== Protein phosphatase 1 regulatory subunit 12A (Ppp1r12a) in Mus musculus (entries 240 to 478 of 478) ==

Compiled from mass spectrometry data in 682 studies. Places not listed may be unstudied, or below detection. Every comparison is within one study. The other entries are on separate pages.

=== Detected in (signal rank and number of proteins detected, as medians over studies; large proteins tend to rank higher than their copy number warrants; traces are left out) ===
* KP-1 cells: no. 1800 of 3600 (1 study)
* pancreas: no. 2500 of 7000 (3 studies, 1800 to 3100)
* RIL-175 cells: no. 1300 of 1900 (1 study)
* intestinal epithelial cells: no. 2600 of 7300 (1 study)
* corpus callosum: no. 2200 of 5100 (2 studies, 2000 to 2300)
* KPK cells: no. 1800 of 3700 (1 study)
* subcutaneous white adipose tissue: no. 2400 of 6100 (3 studies, 1600 to 3500)
* Paneth cells: no. 2100 of 4600 (1 study)
* ventral tegmental area: no. 1700 of 3200 (1 study)
* cortical cultures: no. 1600 of 2700 (2 studies, 600 to 2600)
* macrophages: no. 2300 of 5500 (2 studies, 2000 to 2500)
* tail tendon: no. 1500 of 2300 (1 study)
* T-cell blasts: no. 2000 of 4100 (1 study)
* Y1 cells: no. 1800 of 3400 (1 study)
* Ba/F3 cells: no. 2300 of 5300 (2 studies, 1700 to 2900)
* marginal zone B cells: no. 2200 of 4900 (1 study)
* adipose tissue: no. 2600 of 6500 (1 study)
* splenic marginal zone B cells: no. 2200 of 4900 (1 study)
* pancreatic epithelial cells: no. 2300 of 5400 (1 study)
* brown adipose tissue: no. 2300 of 5300 (6 studies, 800 to 2900)
* IMG microglial cells: no. 2800 of 7700 (2 studies, 2600 to 3100)
* pulmonary artery smooth muscle cells: no. 1500 of 2200 (1 study)
* kidney tubules: no. 2500 of 6100 (2 studies, 2300 to 2800)
* J774A.1 cells: no. 2500 of 5900 (1 study)
* soleus muscle: no. 2300 of 4800 (5 studies, 1500 to 2300)
* primary hepatocytes: no. 2300 of 4900 (2 studies, 1700 to 2900)
* dentate gyrus: no. 2000 of 3800 (2 studies, 1600 to 2500)
* immortalized bone marrow-derived macrophages: no. 2300 of 4800 (4 studies, 2200 to 2400)
* liver: no. 2500 of 5500 (57 studies, middle half 1800 to 3000)
* spinal cord: no. 2000 of 3500 (3 studies, 1700 to 2300)
* retina: no. 2300 of 4500 (7 studies, 960 to 3500)
* GT1-7 cells: no. 2100 of 3700 (1 study)
* round spermatids: no. 2700 of 6100 (2 studies, 2100 to 3300)
* mixed forebrain culture: no. 2000 of 3300 (1 study)
* heart infarct border zone: no. 1900 of 2900 (1 study)
* skin: no. 1900 of 2700 (3 studies, 1200 to 2300)
* saliva: no. 1900 of 2700 (1 study)
* Hoxb8 progenitor cells: no. 2500 of 4800 (1 study)
* hippocampal CA pyramidal cell layer: no. 2200 of 3800 (1 study)
* full-grown oocytes: no. 2100 of 3200 (2 studies, 1500 to 2600)
* cerebrospinal fluid: no. 1900 of 2800 (1 study)
* oocytes: no. 2200 of 3700 (3 studies, 650 to 3100)
* cortical cultures (Mus musculus with Human alphaherpesvirus 1): no. 2400 of 4100 (1 study)
* BV-2 cells: no. 2900 of 6200 (3 studies, 2000 to 4000)
* immortalized macrophages: no. 2700 of 4900 (1 study)
* osteoclasts: no. 2300 of 3400 (1 study)
* dentate gyrus granule cell layer: no. 2400 of 3700 (1 study)
* forebrain excitatory neurons: no. 2700 of 4700 (1 study)
* gastrocnemius muscle: no. 2600 of 4300 (2 studies, 1800 to 3300)
* alveolar macrophages: no. 2600 of 4000 (1 study)
* splenic red pulp macrophages: no. 3400 of 6400 (1 study)
* quadriceps muscle: no. 2800 of 4200 (2 studies, 2200 to 3400)
* MIN6 cells: no. 3200 of 5600 (2 studies, 1700 to 4800)
* mammary xenograft tumor (Homo sapiens with Mus musculus): no. 4200 of 8100 (1 study)
* mini-oocytes: no. 3900 of 6000 (1 study)
* hippocampal graft (Homo sapiens with Mus musculus): no. 4900 of 7600 (1 study)

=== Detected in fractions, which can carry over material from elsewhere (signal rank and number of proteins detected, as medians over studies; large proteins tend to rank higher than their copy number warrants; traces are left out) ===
* C2C12 cells, nucleus: no. 210 of 5800 (1 study)
* prostate dorsolateral lobe, extracellular matrix: no. 170 of 1200 (1 study)
* RAW264.7 cells, phagosomes: no. 280 of 2800 (1 study)
* epiblast stem cells, chromatin: no. 380 of 4000 (1 study)
* iKras PDAC cells, OOPS organic phase: no. 440 of 2600 (1 study)
* astrocytes, culture medium: no. 520 of 3400 (1 study)
* urinary bladder, integral membranes: no. 380 of 1800 (1 study)
* spinal cord, insoluble fraction: no. 570 of 3800 (1 study)
* cerebral cortex, synaptosomes: no. 650 of 4800 (1 study)
* hippocampus, synaptosomes: no. 650 of 4800 (1 study)
* bone marrow neutrophils, neutrophil extracellular traps: no. 680 of 4600 (1 study)
* embryonic fibroblasts, chromatin gradient fraction 4: no. 460 of 1900 (1 study)
* cerebral cortex, synaptoneurosomes: no. 1000 of 8600 (1 study)
* heart left ventricle, soluble fraction: no. 720 of 3800 (1 study)
* lung, nuclear extract: no. 1000 of 7400 (1 study)
* heart, membranes: no. 840 of 4900 (1 study)
* embryonic stem cells, nuclear extract: no. 690 of 3200 (2 studies, 360 to 1000)
* E0771 LM2 cells, plasma membrane: no. 710 of 3300 (1 study)
* bone marrow neutrophils, neutrophil extracellular traps (Mus musculus with SFTS virus): no. 810 of 4200 (1 study)
* embryonic stem cells, nucleus: no. 800 of 4200 (3 studies, 370 to 1200)
* early differentiated embryonic stem cells, chromatin: no. 830 of 4200 (1 study)
* bone marrow-derived dendritic cells, phagosomes: no. 610 of 2300 (1 study)
* iKras PDAC cells, RNA-bound proteins (OOPS interface): no. 610 of 2200 (1 study)
* 9091 pancreatic cancer cells, culture medium: no. 710 of 2700 (1 study)
* hepatic stellate cells, cytosol: no. 760 of 3100 (1 study)
* stem cells, chromatin: no. 920 of 4600 (1 study)
* bone marrow, cytoplasm: no. 1200 of 7300 (1 study)
* mesothelial cells, cytosol: no. 970 of 4200 (1 study)
* C2C12 cells, cytoplasm: no. 1300 of 6900 (1 study)
* GT1-7 cells, mitochondria: no. 960 of 3400 (1 study)
* liver, post-nuclear supernatant: no. 1000 of 3800 (1 study)
* hepatic stellate cells, membranes: no. 1000 of 3900 (1 study)
* embryonic stem cells, cytosol: no. 970 of 3300 (1 study)
* kidney, nuclear extract: no. 1500 of 7200 (1 study)
* hippocampus, cytosol: no. 1700 of 7800 (1 study)
* cerebral cortex, cytosol: no. 1800 of 8200 (1 study)
* pluripotent stem cells, chromatin: no. 1500 of 5600 (1 study)

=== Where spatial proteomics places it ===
* actin-binding proteins: cortical neurons
* plasma membrane (UniProt gives cytoplasm and cytoskeleton): liver

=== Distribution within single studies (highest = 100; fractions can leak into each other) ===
* mesangial cells 100, glomerular endothelial cells 36, podocytes 26
* intestinal smooth muscle 100, intestinal crypt (Paneth cell-enriched) 15, intestinal villus 5
* thymus 100, spleen 66, lung 32
* blastocyst 100, morula 64, 4-cell embryo 60, late 2-cell embryo 60, down to MII oocytes 49
* microglia 100, cultured microglia 67, BV-2 cells 12
* brain 100, kidney 91, liver 57
* large intestine 100, stomach 70, lung 48, small intestine 46, down to bone marrow 17
* sciatic nerve 100, paw skin 87, dorsal root ganglion 48, dorsal spinal cord 44

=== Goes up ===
* trametinib plus nintedanib (7 days) vs untreated [secreted proteins in concentrated culture supernatant of mouse 9091 pancreatic cancer cells]: 1.5-fold (n=3)
* blastocyst vs full-grown oocyte [blastocysts from C57BL/6J female x PWK/PhJ male mice, cultured in vitro from 8-cell embryos vs full-grown oocytes of C57BL/6J female mice]: 3.3-fold (n=2)
* 4 weeks vs 1 week of age [brain of C57BL/6J mice]: 1.5-fold (n=9)
* C. rodentium-attached vs non-attached cells, wild-type infection at 6 dpi [EpCAM+ colonic epithelial cells sorted from distal colon of C57BL/6 mice]: 1.4-fold (n=3)
* C. rodentium-attached vs non-attached cells, CRM12 infection at 6 dpi [EpCAM+ colonic epithelial cells sorted from distal colon of C57BL/6 mice]: 1.4-fold (n=3)
* 4 weeks high-fat diet then 4 weeks chow vs 8 weeks regular chow [epididymal visceral white adipose tissue of mice]: 1.6-fold (n=5)
* COX10 knockout vs wild type [gastrocnemius muscle of adult male mice]: 1.6-fold (n=3)
* Bud23 knockout (Mck-Cre) vs Cre-negative littermate control [hearts of 26-day-old Bud23 fl/fl mice]: 7.7-fold (n=3)
* heterozygous Chchd10 mutant knock-in vs wild type [heart tissue of mice]: 1.5-fold (n=4)
* day 4 neutrophils vs day 0 progenitors, control cells [neutrophils differentiated from mouse Hoxb8 cells for 4 days vs mouse Hoxb8 cell-derived progenitors, before differentiation]: 2.6-fold (n=3)
* LPS (6 h) vs untreated, in MARCKS knockout cells [immortalized mouse macrophages with CRISPR MARCKS knockout]: 1.6-fold (n=3)
* LPS (24 h) vs untreated, in MARCKS knockout cells [immortalized mouse macrophages with CRISPR MARCKS knockout]: 1.6-fold (n=3)
* unilateral ureteral obstruction vs sham operation [kidney of adult mice]: 7.9-fold (n=5)
* Apc/Smad4 intestinal cancer cachexia vs wild-type littermates, females [liver of C57BL/6N-background mice]: 1.3-fold (n=2)
* Apc/Smad4 intestinal cancer cachexia vs wild-type littermates, males [liver of C57BL/6N-background mice]: 1.3-fold (n=2)
* hepatocyte Tsc1 knockout with RagA GTP vs wild type [livers of adult female mice after 24 h fasting]: 1.5-fold (n=4)
* postnatal day 15 vs day 10 [oocytes isolated from mouse ovaries]: 1.6-fold (n=6)
* ERK inhibitor (24 h) vs DMSO [primary myoblasts isolated from mouse gastrocnemius muscle and expanded in culture]: 2.1-fold (n=3)
* Pkp2 conditional knockout vs control [right ventricle of mice]: 1.3-fold (n=5)
* round spermatids vs late diplotene spermatocytes [sorted male germ cells from mouse testis]: 1.6-fold (n=3)
* human aromatase overexpression (AROM+) vs wild type [testis of 11-month-old male mice]: 2.2-fold (n=3)

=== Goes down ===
* low-quality vs standard-quality feeder layer, medium at 16 h [conditioned medium of lethally irradiated mouse 3T3-J2 fibroblast feeder cells]: 2.7-fold (n=3)
* Lactobacillus reuteri lysate vs untreated, day 8 of differentiation [3T3-L1 adipocytes differentiated in culture]: 2.4-fold (n=4)
* high-fat diet vs normal chow diet [aorta arch of adult male Ldlr-/- mice]: 1.8-fold (n=5)
* high-fat diet vs regular chow diet, 6 months [aorta of Ldlr-deficient mice]: 2.4-fold (n=4)
* LmnaG609G/G609G progeria (Mmp13+/+) vs wild type [aortic arch of 10-week-old mice (formalin-fixed, paraffin-embedded)]: 1.8-fold (n=5)
* Rock1 knockout vs wild type, both stimulated with anti-IgM and anti-CD40 [splenic CD23+ B cells from mice, purified and stimulated in vitro]: 1.5-fold (n=4)
* Rock1 knockout vs wild type, both stimulated with anti-IgM, anti-CD40 and TLR9 ligand [splenic CD23+ B cells from mice, purified and stimulated in vitro]: 1.3-fold (n=4)
* anti-IgM + anti-CD40 (40 h) vs naive [B cells purified from lymph nodes of adult C57BL/6 mice]: 1.5-fold (n=3)
* anti-IgM + anti-CD40 + IL-4 (40 h) vs naive [B cells purified from lymph nodes of adult C57BL/6 mice]: 1.7-fold (n=3)
* anti-IgM + IL-4 (40 h) vs naive [B cells purified from lymph nodes of adult C57BL/6 mice]: 1.5-fold (n=3)
* leukemia with heterozygous mutant IL7R vs control pro/pre-B cells [sorted CD45-intermediate B220-intermediate IgM-negative pro- and pre-B cell precursors from bone marrow of mice]: 1.5-fold (n=3)
* CD3/CD28 activation for 48 h vs non-stimulated, empty vector [primary CD4+ T cells from mice transduced with an empty vector]: 1.5-fold (n=4)
* CYLD-deficient vs wild-type, day 4 of reprogramming [mouse embryonic fibroblasts and early iPSC colonies during reprogramming with Yamanaka factors]: 1.6-fold (n=3)
* day 3 vs day 0 of reprogramming, wild-type [mouse embryonic fibroblasts and early iPSC colonies during reprogramming with Yamanaka factors]: 1.9-fold (n=3)
* day 3 vs day 0 of reprogramming, CYLD-deficient [mouse embryonic fibroblasts and early iPSC colonies during reprogramming with Yamanaka factors]: 2.4-fold (n=3)
* cycloheximide (12 h) vs untreated (12 h) [cultured early preimplantation embryos of mice]: 2.3-fold (n=2)
* 72 h vs 0 h [mouse embryonic stem cell-derived gastruloids]: 1.6-fold (n=3)
* 120 h vs 0 h [mouse embryonic stem cell-derived gastruloids]: 1.7-fold (n=3)
* 4F mini-oocytes (day 21) vs in vivo fully grown oocytes [oocyte-like cells (mini-oocytes) induced in culture from mouse embryonic stem cells vs fully grown oocytes collected from ovaries of mice]: 2.1-fold (n=3)
* postnatal day 21 vs day 15 [oocytes isolated from mouse ovaries]: 1.7-fold (n=6)
* 24 h 2D culture of primary hepatocytes vs whole liver [primary hepatocytes isolated from liver of adult male C57BL/6NTac mice and 2D-cultured vs liver of adult male C57BL/6NTac mice]: 2.7-fold (n=8)
* IFN-γ activation vs resting [phagosomes isolated from RAW264.7 mouse macrophages]: 2.2-fold (n=3)
* zygotene vs leptotene spermatocytes [sorted male germ cells from mouse testis]: 1.6-fold (n=3)
* smooth muscle-specific LRP1 knockout vs wild type [superior mesenteric artery of 14-week-old mice]: 1.6-fold (n=4)

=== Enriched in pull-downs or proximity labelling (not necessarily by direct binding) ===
* anti-MYT1L pull-down vs IgG control, in wild-type mice [immunoprecipitates from brain hemispheres of newborn (P0) mice]: 120-fold (n=3)
* anti-MYT1L pull-down vs IgG control, in heterozygous Myt1l mutant mice [immunoprecipitates from brain hemispheres of newborn (P0) mice]: 73-fold (n=3)
* anti-MYT1L pull-down vs IgG control, in homozygous Myt1l mutant mice [immunoprecipitates from brain hemispheres of newborn (P0) mice]: 100-fold (n=3)
* TH-Cre;Rosa26-TurboID biotinylated-protein pull-down vs wild-type without TurboID [streptavidin pull-downs from brainstem of adult mice]: 2-fold (n=3)
* Camk2a-TurboID neuron pull-down vs no-TurboID control pull-down [streptavidin pull-downs from cortex of adult mice]: quantified only in neuron TurboID (n=3)
* anti-GR pull-down vs IgG pull-down, in wild-type cells [anti-GR ChIP pull-downs from mouse embryonic fibroblasts]: 8.1-fold (n=3)
* microcystin-LR beads vs empty beads, double knockout cells [microcystin-LR bead pull-downs from mouse embryonic fibroblasts]: 7-fold (n=3)
* 3XFLAG-YAP pull-down vs 3XFLAG-Ruby pull-down [anti-FLAG pull-downs from conditionally immortalized mouse podocytes (hsMPs) expressing 3XFLAG-tagged protein]: quantified only in YAP bait (n=5)
* 3XFLAG-TAZ pull-down vs 3XFLAG-Ruby pull-down [anti-FLAG pull-downs from conditionally immortalized mouse podocytes (hsMPs) expressing 3XFLAG-tagged protein]: quantified only in TAZ bait (n=5)
* wild-type Cplx4 peptide pull-down vs SNARE-binding-deficient mutant Cplx4 peptide pull-down [Cplx4 peptide affinity purifications from detergent extracts of adult mouse retina]: 3.7-fold (n=6, technical repeats)
* Hic-5-BirA* pull-down vs BirA* empty vector pull-down [streptavidin pull-downs of nuclear fractions from mouse squamous cell carcinoma cells expressing FAK]: 2.7-fold (n=3)

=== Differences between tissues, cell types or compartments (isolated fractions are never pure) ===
* isolated brain endothelial cells vs full brain tissue [Mus musculus]: 1.9-fold higher (n=4)
* cTECs vs mTECs [Mus musculus]: 1.3-fold higher (n=3)
* crypt region (Paneth cell-enriched) vs smooth muscle [laser-capture microdissected regions of mouse small intestine]: 5.3-fold lower (n=3)
* kidney vs liver, ZT4 [Mus musculus nuclear extract]: 2.1-fold higher (n=3)
* kidney vs liver, ZT7 [Mus musculus nuclear extract]: 2.9-fold higher (n=3)
* liver vs brain [Mus musculus]: 1.4-fold lower (n=2)
* liver vs brain [Mus musculus]: 1.8-fold lower (n=2)
* lung vs liver, ZT7 [Mus musculus nuclear extract]: 3.3-fold higher (n=3)
* lung vs liver, ZT10 [Mus musculus nuclear extract]: 4.7-fold higher (n=3)
* mesangial cells vs endothelial cells [Mus musculus]: 2.8-fold higher (n=5)
* sorted mast cells vs total peritoneal exudate cells [Mus musculus]: 1.6-fold lower (n=6)
* epithelial cell-enriched fraction vs whole jejunum tissue [Mus musculus]: 2.9-fold lower (n=9)
* TIS vs parental cell lysate [Mus musculus T-cell blasts]: 2.6-fold higher (n=3)
* exosomes vs parental cell lysate [Mus musculus T-cell blasts]: 2.7-fold lower (n=3)

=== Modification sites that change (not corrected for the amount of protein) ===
* S299 phosphorylation (Q9DBR7): chronic insulin vs untreated, both insulin-stimulated [mouse 3T3-L1 adipocytes differentiated in culture]: 2.3-fold higher (n=4)
* S299 phosphorylation (Q9DBR7): TNF vs untreated, both insulin-stimulated [mouse 3T3-L1 adipocytes differentiated in culture]: 1.8-fold higher (n=4)
* S299 phosphorylation (Q9DBR7): quizartinib (24 h) vs untreated [mouse Ba/F3 cells expressing FLT3-ITD with the insertion in the juxtamembrane domain]: 1.9-fold lower (n=4)
* S299 phosphorylation (Q9DBR7): long-acting glucagon analogue vs vehicle, chow diet [liver of mice]: 2.1-fold higher (n=4)
* S336 phosphorylation (Q9DBR7): 32 °C vs 37 °C, both in 350 mOsm/l medium [quiescent primary lung fibroblasts from mice, grown to confluence in culture]: 3.3-fold lower (n=2)
* S365 phosphorylation (Q9DBR7): 450 mOsm/l medium vs 350 mOsm/l control, both at 37 °C [quiescent primary lung fibroblasts from mice, grown to confluence in culture]: 2.7-fold lower (n=2)
* S409 phosphorylation (Q9DBR7): insulin (100 nM, 10 min) vs no insulin, in MPQ-treated cells [mouse 3T3-L1 adipocytes differentiated in culture]: 1.8-fold higher (n=4)
* S422 phosphorylation (Q9DBR7): TrkC D240A;D242A knock-in vs wild type [cortex of 4-6 week-old mice]: 1.4-fold lower (n=4)
* S445 phosphorylation (Q9DBR7): TrkC D240A;D242A knock-in vs wild type [cortex of 4-6 week-old mice]: 1.3-fold higher (n=4)
* S445 phosphorylation (Q9DBR7): TrkC D240A;D242A knock-in vs wild type [hippocampus of 4-week-old mice]: 1.4-fold higher (n=4)
* S445 phosphorylation (Q9DBR7): 450 mOsm/l medium vs 350 mOsm/l control, both at 37 °C [quiescent primary lung fibroblasts from mice, grown to confluence in culture]: 1.5-fold higher (n=2)
* S472 and/or S473 phosphorylation (Q9DBR7): 32 °C vs 37 °C, both in 350 mOsm/l medium [quiescent primary lung fibroblasts from mice, grown to confluence in culture]: 1.3-fold higher (n=2)
* S477 phosphorylation (Q9DBR7): 5 min of epiblast-like cell induction vs untreated [mouse embryonic stem cells (E14TG2a) differentiated towards epiblast-like cells]: 9.1-fold higher (n=4)
* S477 phosphorylation (Q9DBR7): 30 min of epiblast-like cell induction vs untreated [mouse embryonic stem cells (E14TG2a) differentiated towards epiblast-like cells]: 6.5-fold higher (n=4)
* S478 phosphorylation (Q9DBR7): insulin (100 nM, 10 min) vs no insulin, in control cells [mouse 3T3-L1 adipocytes differentiated in culture]: 2.8-fold higher (n=6)
* S478 phosphorylation (Q9DBR7): insulin (100 nM, 10 min) vs no insulin, in MPQ-treated cells [mouse 3T3-L1 adipocytes differentiated in culture]: 2.4-fold higher (n=4)
* S478 phosphorylation (Q9DBR7): pilocarpine-induced status epilepticus vs mock treatment, both 4 h after, diazepam given to both [hippocampus of adult male C57BL/6N mice]: 1.3-fold higher (n=4)
* S479 phosphorylation (Q9DBR7): pilocarpine-induced status epilepticus vs mock treatment, both 4 h after, diazepam given to both [hippocampus of adult male C57BL/6N mice]: 1.3-fold higher (n=4)
* S507 phosphorylation (Q9DBR7): BCNU and auranofin (2 h) vs untreated, both stimulated with insulin [3T3-L1 adipocytes differentiated in culture from fibroblasts]: 2.2-fold higher (n=4)
* S507 phosphorylation (Q9DBR7): insulin stimulation vs no insulin, both untreated [3T3-L1 adipocytes differentiated in culture from fibroblasts]: 3.5-fold higher (n=4)
* S507 phosphorylation (Q9DBR7): insulin (100 nM, 10 min) vs no insulin, in control cells [mouse 3T3-L1 adipocytes differentiated in culture]: 5.5-fold higher (n=6)
* S507 phosphorylation (Q9DBR7): insulin (100 nM, 10 min) vs no insulin, in dexamethasone-treated cells [mouse 3T3-L1 adipocytes differentiated in culture]: 4-fold higher (n=4)
* S507 phosphorylation (Q9DBR7): insulin (100 nM, 10 min) vs no insulin, in TNF-treated cells [mouse 3T3-L1 adipocytes differentiated in culture]: 4.2-fold higher (n=4)
* S507 phosphorylation (Q9DBR7): insulin (100 nM, 10 min) vs no insulin, in MPQ-treated cells [mouse 3T3-L1 adipocytes differentiated in culture]: 9.2-fold higher (n=4); this study has 3 more such comparisons
* S507 phosphorylation (Q9DBR7): 5 min of epiblast-like cell induction vs untreated [mouse embryonic stem cells (E14TG2a) differentiated towards epiblast-like cells]: 7.1-fold higher (n=4)
* S507 phosphorylation (Q9DBR7): 30 min of epiblast-like cell induction vs untreated [mouse embryonic stem cells (E14TG2a) differentiated towards epiblast-like cells]: 8.2-fold higher (n=4)
* S507 phosphorylation (Q9DBR7): 1 h of epiblast-like cell induction vs untreated [mouse embryonic stem cells (E14TG2a) differentiated towards epiblast-like cells]: 6.4-fold higher (n=4)
* S507 phosphorylation (Q9DBR7): 4OHT induction of cRAF-ErT2 (2 h) vs non-induced, both with DMSO [Erk1-knockout, Erk2-null mouse embryonic stem cells expressing analogue-sensitive Erk2 Q103A and inducible cRAF-ErT2]: 3.2-fold higher (n=3)
* S507 phosphorylation (Q9DBR7): 1-NM-PP1 vs DMSO pretreatment, both with 4OHT induction [Erk1-knockout, Erk2-null mouse embryonic stem cells expressing analogue-sensitive Erk2 Q103A and inducible cRAF-ErT2]: 1.9-fold lower (n=3)
* S507 phosphorylation (Q9DBR7): 32 °C vs 37 °C, both in 350 mOsm/l medium [quiescent primary lung fibroblasts from mice, grown to confluence in culture]: 1.6-fold lower (n=2)
* S507 phosphorylation (Q9DBR7): day 3 vs day 1 after plating, wild-type Erk1 [mouse NIH3T3 cell clones stably expressing human Erk1]: 2.6-fold higher (n=3)
* S507 phosphorylation (Q9DBR7): full-length Fgfr2 overexpression vs GFP [mouse NMuMG mammary epithelial cells stably expressing the indicated construct]: 2.2-fold higher (n=4)
* S507 phosphorylation (Q9DBR7): Fgfr2 lacking exon 18 overexpression vs GFP [mouse NMuMG mammary epithelial cells stably expressing the indicated construct]: 4-fold higher (n=4)
* S507 phosphorylation (Q9DBR7): Fgfr2 lacking exon 18 vs full-length Fgfr2 [mouse NMuMG mammary epithelial cells stably expressing the indicated construct]: 1.7-fold higher (n=4)
* S507 phosphorylation (Q9DBR7): Fgfr2 lacking exon 18 fused to Bicc1 vs full-length Fgfr2 fused to Bicc1 [mouse NMuMG mammary epithelial cells stably expressing the indicated construct]: 2.3-fold higher (n=3)
* S507 phosphorylation (Q9DBR7): norepinephrine (30 min) vs untreated [isolated pancreatic islets of mice]: 1.3-fold lower (n=3)
* S509 phosphorylation (Q9DBR7): chronic insulin vs untreated, both insulin-stimulated [mouse 3T3-L1 adipocytes differentiated in culture]: 1.6-fold higher (n=4)
* S509 phosphorylation (Q9DBR7): TNF vs untreated, both insulin-stimulated [mouse 3T3-L1 adipocytes differentiated in culture]: 1.7-fold higher (n=4)
* S509 phosphorylation (Q9DBR7): 4OHT induction of cRAF-ErT2 (2 h) vs non-induced, both with DMSO [Erk1-knockout, Erk2-null mouse embryonic stem cells expressing analogue-sensitive Erk2 Q103A and inducible cRAF-ErT2]: 1.7-fold higher (n=3)
* S509 phosphorylation (Q9DBR7): 450 mOsm/l medium vs 350 mOsm/l control, both at 37 °C [quiescent primary lung fibroblasts from mice, grown to confluence in culture]: 1.8-fold higher (n=2)
* S509 phosphorylation (Q9DBR7): Fgfr2 lacking exon 18 fused to Bicc1 vs full-length Fgfr2 fused to Bicc1 [mouse NMuMG mammary epithelial cells stably expressing the indicated construct]: 12-fold higher (n=3)
* S526 phosphorylation (Q9DBR7): TrkC D240A;D242A knock-in vs wild type [cortex of 4-6 week-old mice]: 1.4-fold higher (n=4)
* S666 phosphorylation (Q9DBR7): 450 mOsm/l medium vs 350 mOsm/l control, both at 37 °C [quiescent primary lung fibroblasts from mice, grown to confluence in culture]: 1.8-fold higher (n=2)
* S861 phosphorylation (Q9DBR7): 450 mOsm/l medium vs 350 mOsm/l control, both at 37 °C [quiescent primary lung fibroblasts from mice, grown to confluence in culture]: 1.4-fold higher (n=2)
* S861 phosphorylation (Q9DBR7): 32 °C vs 37 °C, both in 350 mOsm/l medium [quiescent primary lung fibroblasts from mice, grown to confluence in culture]: 1.4-fold higher (n=2)
* S861 phosphorylation (Q9DBR7): BVD-523 vs no inhibitor, Erk1 R84S, day 3 [mouse NIH3T3 cell clones stably expressing human Erk1]: 4-fold lower (n=3)
* S870 phosphorylation (Q9DBR7): human ULK1 re-expression vs vector control, both starved in HBSS [ULK1/ULK2 double knockout mouse embryonic fibroblasts]: 1.6-fold lower (n=5)
* S870 phosphorylation (Q9DBR7): 450 mOsm/l medium vs 350 mOsm/l control, both at 37 °C [quiescent primary lung fibroblasts from mice, grown to confluence in culture]: 1.3-fold higher (n=2)
* S909 phosphorylation (Q9DBR7): insulin (100 nM, 10 min) vs no insulin, in dexamethasone-treated cells [mouse 3T3-L1 adipocytes differentiated in culture]: 2.1-fold lower (n=4)
* S909 phosphorylation (Q9DBR7): antimycin A vs untreated, both insulin-stimulated [mouse 3T3-L1 adipocytes differentiated in culture]: 3-fold higher (n=4)
* S909 phosphorylation (Q9DBR7): dexamethasone vs untreated, both unstimulated [mouse 3T3-L1 adipocytes differentiated in culture]: 3.2-fold higher (n=4)
* S909 phosphorylation (Q9DBR7): antimycin A vs untreated, both unstimulated [mouse 3T3-L1 adipocytes differentiated in culture]: 3.7-fold higher (n=4)
* S909 phosphorylation (Q9DBR7): 9 µM SP600125 (24 h) vs vehicle [immortalised PER2::LUC mouse embryonic fibroblasts]: 2-fold lower (n=4)
* S909 phosphorylation (Q9DBR7): etoposide (0.5 µM, 4 h) vs untreated [mouse embryonic stem cells grown in SILAC medium]: 1.5-fold higher (n=2)
* S909 phosphorylation (UID55430): 0.1 Gy X-rays vs unirradiated, 0.5 h after irradiation [mouse IB10 embryonic stem cells]: 1.6-fold lower (n=6)
* S994 phosphorylation (Q9DBR7): long-acting glucagon analogue vs vehicle, chow diet [liver of mice]: 2.3-fold higher (n=4)
* T508 phosphorylation (Q9DBR7): 450 mOsm/l medium vs 350 mOsm/l control, both at 37 °C [quiescent primary lung fibroblasts from mice, grown to confluence in culture]: 1.7-fold higher (n=2)
* T508 phosphorylation (Q9DBR7): 32 °C vs 37 °C, both in 350 mOsm/l medium [quiescent primary lung fibroblasts from mice, grown to confluence in culture]: 2-fold lower (n=2)
* T596 phosphorylation (Q9DBR7): 4OHT induction of cRAF-ErT2 (2 h) vs non-induced, both with DMSO [Erk1-knockout, Erk2-null mouse embryonic stem cells expressing analogue-sensitive Erk2 Q103A and inducible cRAF-ErT2]: 1.4-fold higher (n=3)
* T596 phosphorylation (Q9DBR7): 1-NM-PP1 vs DMSO pretreatment, both with 4OHT induction [Erk1-knockout, Erk2-null mouse embryonic stem cells expressing analogue-sensitive Erk2 Q103A and inducible cRAF-ErT2]: 1.5-fold lower (n=3)
* T596 phosphorylation (Q9DBR7): 32 °C vs 37 °C, both in 350 mOsm/l medium [quiescent primary lung fibroblasts from mice, grown to confluence in culture]: 1.8-fold lower (n=2)
* T596 phosphorylation (Q9DBR7): Fgfr2 lacking exon 18 fused to Bicc1 vs full-length Fgfr2 fused to Bicc1 [mouse NMuMG mammary epithelial cells stably expressing the indicated construct]: 1.7-fold higher (n=3)
* T694 phosphorylation (Q9DBR7): HBSS starvation (1 h) vs fed DMEM, in ULK1-re-expressing cells [ULK1/ULK2 double knockout mouse embryonic fibroblasts]: 1.7-fold higher (n=5)
* Y496 phosphotyrosine (Q9DBR7): Fgfr2 lacking exon 18 vs full-length Fgfr2 [mouse NMuMG mammary epithelial cells stably expressing the indicated construct]: 1.8-fold higher (n=3)
* Y760 phosphotyrosine (Q9DBR7): Fgfr2 lacking exon 18 vs full-length Fgfr2 [mouse NMuMG mammary epithelial cells stably expressing the indicated construct]: 1.7-fold lower (n=3)
* Y910 phosphotyrosine (Q9DBR7): Fgfr2 lacking exon 18 vs full-length Fgfr2 [mouse NMuMG mammary epithelial cells stably expressing the indicated construct]: 2.1-fold higher (n=3)